Title: Vacuolar ATPase assembly protein VMA22 (Dmel\CG14671), Drosophila melanogaster [Q9VND4]

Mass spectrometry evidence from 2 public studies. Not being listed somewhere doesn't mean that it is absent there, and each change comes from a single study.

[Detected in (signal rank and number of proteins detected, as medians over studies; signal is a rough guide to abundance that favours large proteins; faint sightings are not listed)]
larva: #1700 of 5000 (1 study)
prepupa: #3200 of 6900 (1 study)
testis: #3700 of 5700 (1 study)